# Epidermal retinol dehydrogenase 2 (sdr16c5b) in Danio rerio [Q7SZ49]

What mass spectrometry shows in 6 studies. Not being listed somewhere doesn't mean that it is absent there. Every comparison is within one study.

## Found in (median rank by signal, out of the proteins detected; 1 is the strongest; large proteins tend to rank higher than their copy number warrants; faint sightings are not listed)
• liver [#300 of 3000 (2 studies, 160 to 450)]
• gastrointestinal tract [#720 of 1700 (1 study)]
• larval trunk [#3500 of 5700 (1 study)]
• PAC2 cells [#3800 of 6400 (1 study)]

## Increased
• day 28 (late stationary phase) vs day 4 (early exponential phase) [zebrafish PAC2 embryonic cell line cultured cells]: 1.7x (n=3)

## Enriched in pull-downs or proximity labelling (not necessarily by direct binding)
• AHA-labeled (4 mM, 48 h) vs unlabeled control [BONCAT (DBCO-agarose click) pull-downs from whole zebrafish larvae]: 8.7x (n=3)